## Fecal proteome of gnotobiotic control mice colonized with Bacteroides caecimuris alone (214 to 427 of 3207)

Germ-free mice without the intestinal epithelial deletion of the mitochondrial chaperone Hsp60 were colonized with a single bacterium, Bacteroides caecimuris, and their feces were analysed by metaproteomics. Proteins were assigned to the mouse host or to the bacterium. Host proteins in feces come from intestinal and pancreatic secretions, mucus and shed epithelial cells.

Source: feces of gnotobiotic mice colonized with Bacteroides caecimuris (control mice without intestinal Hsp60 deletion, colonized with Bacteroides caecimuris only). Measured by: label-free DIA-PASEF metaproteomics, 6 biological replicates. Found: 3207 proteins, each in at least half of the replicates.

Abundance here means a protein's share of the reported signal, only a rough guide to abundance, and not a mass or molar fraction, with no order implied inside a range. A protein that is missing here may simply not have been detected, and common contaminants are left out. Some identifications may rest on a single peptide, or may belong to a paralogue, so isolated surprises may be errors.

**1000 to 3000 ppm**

| gene | name | organism |
| --- | --- | --- |
| A4V03_16385 | Large ribosomal subunit protein uL10 | Bacteroides caecimuris |
| A4V03_17820 | Succinate dehydrogenase/fumarate reductase cytochrome b subunit | Bacteroides caecimuris |
| A4V03_18100 | SusC/RagA family protein | Bacteroides caecimuris |
| A4V03_18510 | BACON domain-containing protein | Bacteroides caecimuris |
| Defa22/Defa21 | Alpha-defensin 22 | Mus musculus |
| glyA | Serine hydroxymethyltransferase | Bacteroides caecimuris |
| lpxC | Multifunctional fusion protein | Bacteroides caecimuris |
| pfp | Pyrophosphate--fructose 6-phosphate 1-phosphotransferase | Bacteroides caecimuris |
| rplK | Large ribosomal subunit protein uL11 | Bacteroides caecimuris |
| rplX | Large ribosomal subunit protein uL24 | Bacteroides caecimuris |
| rpsI | Small ribosomal subunit protein uS9 | Bacteroides caecimuris |
| Serpina1a/Serpina1b/Serpina1c/… | Alpha-1-antitrypsin 1-1 | Mus musculus |

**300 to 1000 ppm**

| gene | description | matched species |
| --- | --- | --- |
| A4V03_00180 | Glycosyl hydrolase | Bacteroides caecimuris |
| A4V03_00195 | Alpha-glucosidase | Bacteroides caecimuris |
| A4V03_00200 | Carbohydrate-binding protein | Bacteroides caecimuris |
| A4V03_00420 | Beta-galactosidase | Bacteroides caecimuris |
| A4V03_00455 | SusC/RagA family TonB-linked outer membrane protein | Bacteroides caecimuris |
| A4V03_00655 | Alkaline phosphatase | Bacteroides caecimuris |
| A4V03_00745 | Uncharacterized protein | Bacteroides caecimuris |
| A4V03_00805 | Acetyl-CoA synthetase | Bacteroides caecimuris |
| A4V03_00820 | Aspartate aminotransferase family protein | Bacteroides caecimuris |
| A4V03_00920 | Endonuclease | Bacteroides caecimuris |
| A4V03_01020 | Uncharacterized protein | Bacteroides caecimuris |
| A4V03_01045 | Nucleotidyltransferase | Bacteroides caecimuris |
| A4V03_01205 | DNA helicase RecQ | Bacteroides caecimuris |
| A4V03_01260 | SusC/RagA family TonB-linked outer membrane protein | Bacteroides caecimuris |
| A4V03_01270 | DUF4843 domain-containing protein | Bacteroides caecimuris |
| A4V03_01280 | T9SS C-terminal target domain-containing protein | Bacteroides caecimuris |
| A4V03_01300 | Thioredoxin domain-containing protein | Bacteroides caecimuris |
| A4V03_01355 | Pseudouridine synthase | Bacteroides caecimuris |
| A4V03_01450 | Branched-chain-amino-acid aminotransferase | Bacteroides caecimuris |
| A4V03_01695 | DUF4827 domain-containing protein | Bacteroides caecimuris |
| A4V03_01700 | Phosphoglucosamine mutase | Bacteroides caecimuris |
| A4V03_01720 | Alpha-mannosidase | Bacteroides caecimuris |
| A4V03_01735 | Alpha-1,2-mannosidase | Bacteroides caecimuris |
| A4V03_01745 | Alpha-glucosidase | Bacteroides caecimuris |
| A4V03_01825 | Uncharacterized protein | Bacteroides caecimuris |
| A4V03_01955 | DUF349 domain-containing protein | Bacteroides caecimuris |
| A4V03_01985 | Alpha-2-macroglobulin | Bacteroides caecimuris |
| A4V03_02310 | Uncharacterized protein | Bacteroides caecimuris |
| A4V03_02525 | S9 family peptidase | Bacteroides caecimuris |
| A4V03_02535 | Plasmid pRiA4b Orf3-like domain-containing protein | Bacteroides caecimuris |
| A4V03_02670 | Glycosyl hydrolase | Bacteroides caecimuris |
| A4V03_02850 | Alpha-amylase | Bacteroides caecimuris |
| A4V03_02945 | DUF4836 domain-containing protein | Bacteroides caecimuris |
| A4V03_03170 | Peptidylprolyl isomerase | Bacteroides caecimuris |
| A4V03_03470 | Histone H1 | Bacteroides caecimuris |
| A4V03_04520 | META domain-containing protein | Bacteroides caecimuris |
| A4V03_05750 | Alpha-2-macroglobulin | Bacteroides caecimuris |
| A4V03_05820 | Thiol:disulfide interchange protein | Bacteroides caecimuris |
| A4V03_05955 | Dipeptidyl-peptidase | Bacteroides caecimuris |
| A4V03_06435 | TonB-dependent receptor | Bacteroides caecimuris |
| A4V03_06440 | Nucleoside deaminase | Bacteroides caecimuris |
| A4V03_06470 | 2-oxoglutarate oxidoreductase | Bacteroides caecimuris |
| A4V03_06475 | 3-methyl-2-oxobutanoate dehydrogenase subunit VorB | Bacteroides caecimuris |
| A4V03_06510 | non-reducing end alpha-L-arabinofuranosidase | Bacteroides caecimuris |
| A4V03_06540 | Na+/glucose cotransporter | Bacteroides caecimuris |
| A4V03_06565 | SusC/RagA family protein | Bacteroides caecimuris |
| A4V03_06580 | non-reducing end alpha-L-arabinofuranosidase | Bacteroides caecimuris |
| A4V03_06600 | Aldose 1-epimerase | Bacteroides caecimuris |
| A4V03_07125 | OmpA family protein | Bacteroides caecimuris |
| A4V03_07230 | 3-phosphoglycerate dehydrogenase | Bacteroides caecimuris |
| A4V03_08795 | DUF3332 domain-containing protein | Bacteroides caecimuris |
| A4V03_08950 | ribose-phosphate diphosphokinase | Bacteroides caecimuris |
| A4V03_09240 | NAD metabolism ATPase/kinase | Bacteroides caecimuris |
| A4V03_09525 | Outer membrane protein beta-barrel domain-containing protein | Bacteroides caecimuris |
| A4V03_09580 | Pyruvate, phosphate dikinase | Bacteroides caecimuris |
| A4V03_09800 | UDP-glucose 4-epimerase | Bacteroides caecimuris |
| A4V03_10090 | Amino acid-binding protein | Bacteroides caecimuris |
| A4V03_10300 | 2-dehydro-3-deoxygluconokinase | Bacteroides caecimuris |
| A4V03_10515 | Alpha-glucan phosphorylase | Bacteroides caecimuris |
| A4V03_10895 | PhoH family protein | Bacteroides caecimuris |
| A4V03_11020 | Beta sliding clamp | Bacteroides caecimuris |
| A4V03_11080 | Aspartokinase | Bacteroides caecimuris |
| A4V03_11165 | YtxH domain-containing protein | Bacteroides caecimuris |
| A4V03_11215 | Tricorn protease homolog | Bacteroides caecimuris |
| A4V03_11265 | D-mannonate oxidoreductase | Bacteroides caecimuris |
| A4V03_12220 | MFS transporter | Bacteroides caecimuris |
| A4V03_12250 | Rpn family recombination-promoting nuclease/putative transposase | Bacteroides caecimuris |
| A4V03_12255 | Uncharacterized protein | Bacteroides caecimuris |
| A4V03_12425 | Propionyl-CoA carboxylase beta chain | Bacteroides caecimuris |
| A4V03_12620 | Carbohydrate kinase | Bacteroides caecimuris |
| A4V03_12690 | Protein FixA | Bacteroides caecimuris |
| A4V03_12695 | Electron transfer flavoprotein subunit alpha | Bacteroides caecimuris |
| A4V03_12840 | Dihydrofolate reductase | Bacteroides caecimuris |
| A4V03_12990 | O-acetylhomoserine aminocarboxypropyltransferase | Bacteroides caecimuris |
| A4V03_13120 | NADP-dependent malic enzyme | Bacteroides caecimuris |
| A4V03_13265 | Meso-diaminopimelate D-dehydrogenase | Bacteroides caecimuris |
| A4V03_13390 | Biopolymer transporter ExbD | Bacteroides caecimuris |
| A4V03_13395 | Biopolymer transporter ExbD | Bacteroides caecimuris |
| A4V03_13525 | Peptidyl-prolyl cis-trans isomerase | Bacteroides caecimuris |
| A4V03_13565 | Phosphate-binding protein | Bacteroides caecimuris |
| A4V03_13655 | methylmalonyl-CoA mutase | Bacteroides caecimuris |
| A4V03_13660 | Methylmalonyl-CoA mutase small subunit | Bacteroides caecimuris |
| A4V03_13720 | Tellurite resistance protein TerB | Bacteroides caecimuris |
| A4V03_13890 | Oxidoreductase | Bacteroides caecimuris |
| A4V03_14090 | Uncharacterized protein | Bacteroides caecimuris |
| A4V03_14345 | Chromosome segregation protein SMC | Bacteroides caecimuris |
| A4V03_14565 | O-acetylhomoserine aminocarboxypropyltransferase | Bacteroides caecimuris |
| A4V03_14635 | DUF4784 domain-containing protein | Bacteroides caecimuris |
| A4V03_14780 | Retaining alpha-galactosidase | Bacteroides caecimuris |
| A4V03_15470 | RagB/SusD family nutrient uptake outer membrane protein | Bacteroides caecimuris |
| A4V03_16130 | Transporter | Bacteroides caecimuris |
| A4V03_16495 | Porin family protein | Bacteroides caecimuris |
| A4V03_16520 | DUF2795 domain-containing protein | Bacteroides caecimuris |
| A4V03_16860 | SusC/RagA family TonB-linked outer membrane protein | Bacteroides caecimuris |
| A4V03_16940 | TonB-dependent receptor | Bacteroides caecimuris |
| A4V03_17365 | MFS transporter | Bacteroides caecimuris |
| A4V03_17580 | 3-keto-alpha-glucoside-1,2-lyase/3-keto-2-hydroxy-glucal hydratase domain-containing protein | Bacteroides caecimuris |
| A4V03_17700 | Transcriptional regulator | Bacteroides caecimuris |
| A4V03_18105 | RagB/SusD family nutrient uptake outer membrane protein | Bacteroides caecimuris |
| A4V03_18115 | Calx-beta domain-containing protein | Bacteroides caecimuris |
| A4V03_18150 | alpha-L-rhamnosidase | Bacteroides caecimuris |
| A4V03_18270 | Rubrerythrin | Bacteroides caecimuris |
| A4V03_18295 | SusC/RagA family TonB-linked outer membrane protein | Bacteroides caecimuris |
| A4V03_18335 | Acetyl-CoA hydrolase | Bacteroides caecimuris |
| A4V03_18500 | Gluconate 5-dehydrogenase | Bacteroides caecimuris |
| A4V03_18520 | Substrate import-associated zinc metallohydrolase lipoprotein | Bacteroides caecimuris |
| A4V03_18765 | SusC/RagA family TonB-linked outer membrane protein | Bacteroides caecimuris |
| A4V03_18865 | 4-hydroxy-tetrahydrodipicolinate reductase | Bacteroides caecimuris |
| A4V03_18915 | Uncharacterized protein | Bacteroides caecimuris |
| A4V03_19800 | Beta-galactosidase | Bacteroides caecimuris |
| A4V03_19835 | Alpha-mannosidase | Bacteroides caecimuris |
| A4V03_19840 | Aldose 1-epimerase | Bacteroides caecimuris |
| A4V03_20040 | DUF5689 domain-containing protein | Bacteroides caecimuris |
| A4V03_20045 | Collagen-binding protein | Bacteroides caecimuris |
| Abcb1a | ATP-dependent translocase ABCB1 | Mus musculus |
| ahcY | Adenosylhomocysteinase | Bacteroides caecimuris |
| Anxa13 | Annexin A13 | Mus musculus |
| Anxa2 | Annexin A2 | Mus musculus |
| Aqp8 | Aquaporin-8 | Mus musculus |
| araD | L-ribulose-5-phosphate 4-epimerase | Bacteroides caecimuris |
| argC | N-acetyl-gamma-glutamyl-phosphate reductase | Bacteroides caecimuris |
| asnS | Asparagine--tRNA ligase | Bacteroides caecimuris |
| aspS | Aspartate--tRNA ligase | Bacteroides caecimuris |
| Atp1b1 | Sodium/potassium-transporting ATPase subunit beta-1 | Mus musculus |
| Ca1 | Carbonic anhydrase 1 | Mus musculus |
| Ceacam1 | Cell adhesion molecule CEACAM1 | Mus musculus |
| Ces2c | Acylcarnitine hydrolase | Mus musculus |
| Ckmt1 | Creatine kinase U-type, mitochondrial | Mus musculus |
| Cldn3 | Claudin-3 | Mus musculus |
| Ctss | Cathepsin S | Mus musculus |
| Cubn | Cubilin | Mus musculus |
| dapF | Diaminopimelate epimerase | Bacteroides caecimuris |
| dnaK | Chaperone protein DnaK | Bacteroides caecimuris |
| Dnpep | Aspartyl aminopeptidase | Mus musculus |
| F11r | Junctional adhesion molecule A | Mus musculus |
| fabG | 3-oxoacyl-[acyl-carrier-protein] reductase | Bacteroides caecimuris |
| floA | Flotillin-like protein FloA | Bacteroides caecimuris |
| Fth1 | Ferritin heavy chain | Mus musculus |
| gcvT | Aminomethyltransferase | Bacteroides caecimuris |
| Gpa33 | Cell surface A33 antigen | Mus musculus |
| greA | Transcription elongation factor GreA | Bacteroides caecimuris |
| gyrA | DNA gyrase subunit A | Bacteroides caecimuris |
| H3c1/H3c2 | Histone H3.1 | Mus musculus |
| Igkv6-17 | Immunoglobulin kappa chain variable 6-17 | Mus musculus |
| Klk1b5/Klk1 | Kallikrein 1-related peptidase b5 | Mus musculus |
| Lgals4 | Galectin-4 | Mus musculus |
| lpxD | UDP-3-O-acylglucosamine N-acyltransferase | Bacteroides caecimuris |
| lysS | Lysine--tRNA ligase | Bacteroides caecimuris |
| mce | Methylmalonyl-CoA epimerase | Bacteroides caecimuris |
| Mep1a | Meprin A subunit alpha | Mus musculus |
| metG | Methionine--tRNA ligase | Bacteroides caecimuris |
| Mptx1 | Mucosal pentraxin | Mus musculus |
| Muc13 | Mucin-13 | Mus musculus |
| nqrA | Na(+)-translocating NADH-quinone reductase subunit A | Bacteroides caecimuris |
| nqrE | Na(+)-translocating NADH-quinone reductase subunit E | Bacteroides caecimuris |
| nqrF | Na(+)-translocating NADH-quinone reductase subunit F | Bacteroides caecimuris |
| Obp1a | Odorant-binding protein 1a | Mus musculus |
| Obp1b | Odorant-binding protein 1b | Mus musculus |
| P01631 | Ig kappa chain V-II region 26-10 | Mus musculus |
| pepT | Peptidase T | Bacteroides caecimuris |
| pgi | Glucose-6-phosphate isomerase | Bacteroides caecimuris |
| Pglyrp1 | Peptidoglycan recognition protein 1 | Mus musculus |
| pheS | Phenylalanine--tRNA ligase alpha subunit | Bacteroides caecimuris |
| Plscr1 | Phospholipid scramblase 1 | Mus musculus |
| pnp | Polyribonucleotide nucleotidyltransferase | Bacteroides caecimuris |
| purA | Adenylosuccinate synthetase | Bacteroides caecimuris |
| purH | Bifunctional purine biosynthesis protein PurH | Bacteroides caecimuris |
| purL | Phosphoribosylformylglycinamidine synthase | Bacteroides caecimuris |
| pyrF | Orotidine 5'-phosphate decarboxylase | Bacteroides caecimuris |
| raiA | Ribosomal subunit interface protein | Bacteroides caecimuris |
| rhaA | L-rhamnose isomerase | Bacteroides caecimuris |
| rplC | Large ribosomal subunit protein uL3 | Bacteroides caecimuris |
| rplE | Large ribosomal subunit protein uL5 | Bacteroides caecimuris |
| rplF | Large ribosomal subunit protein uL6 | Bacteroides caecimuris |
| rplN | Large ribosomal subunit protein uL14 | Bacteroides caecimuris |
| rplP | Large ribosomal subunit protein uL16 | Bacteroides caecimuris |
| rpmB | Large ribosomal subunit protein bL28 | Bacteroides caecimuris |
| rpmC | Large ribosomal subunit protein uL29 | Bacteroides caecimuris |
| rpmE2 | Large ribosomal subunit protein bL31B | Bacteroides caecimuris |
| rpoB | DNA-directed RNA polymerase subunit beta | Bacteroides caecimuris |
| rpoC | DNA-directed RNA polymerase subunit beta' | Bacteroides caecimuris |
| rpsD | Small ribosomal subunit protein uS4 | Bacteroides caecimuris |
| rpsL | Small ribosomal subunit protein uS12 | Bacteroides caecimuris |
| rpsN | Small ribosomal subunit protein uS14 | Bacteroides caecimuris |
| rpsQ | Small ribosomal subunit protein uS17 | Bacteroides caecimuris |
| S100a6 | Protein S100-A6 | Mus musculus |
| Serpinb1a | Leukocyte elastase inhibitor A | Mus musculus |
| Slc3a1 | Amino acid transporter heavy chain SLC3A1 | Mus musculus |
| Slc44a4 | Choline transporter-like protein 4 | Mus musculus |
| Smpdl3b | Acid sphingomyelinase-like phosphodiesterase 3b | Mus musculus |
| Tff3 | Trefoil factor 3 | Mus musculus |
| thrS | Threonine--tRNA ligase | Bacteroides caecimuris |
| tig | Trigger factor | Bacteroides caecimuris |
| Tkt | Transketolase | Mus musculus |
| Tmprss15 | Enteropeptidase | Mus musculus |
| Treh | Trehalase | Mus musculus |
| tsf | Elongation factor Ts | Bacteroides caecimuris |
| Txn | Thioredoxin | Mus musculus |
| ung | Uracil-DNA glycosylase | Bacteroides caecimuris |
| uxaB | Altronate oxidoreductase | Bacteroides caecimuris |
| valS | Valine--tRNA ligase | Bacteroides caecimuris |
| Vdac2 | Non-selective voltage-gated ion channel VDAC2 | Mus musculus |